# 78 kDa glucose-regulated protein (HSPA5) in Felis catus

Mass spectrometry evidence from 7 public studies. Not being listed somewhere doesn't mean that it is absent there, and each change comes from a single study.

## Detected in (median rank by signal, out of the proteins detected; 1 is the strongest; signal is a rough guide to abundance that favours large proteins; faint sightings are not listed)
oocytes | #12 of 3200 (1 study)
renal cortex | #35 of 2600 (1 study)
renal medulla | #50 of 2400 (1 study)
brain | #62 of 1300 (1 study)
blood serum | #200 of 1600 (1 study)
heart | #210 of 530 (1 study)
adipose tissue | #220 of 350 (1 study)
connective tissue | #740 of 1800 (1 study)
skeletal muscle | #980 of 2100 (1 study)

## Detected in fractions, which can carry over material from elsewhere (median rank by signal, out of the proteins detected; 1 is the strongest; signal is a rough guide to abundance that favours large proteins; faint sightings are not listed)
kidney, amyloid fibril extract | #38 of 390 (1 study)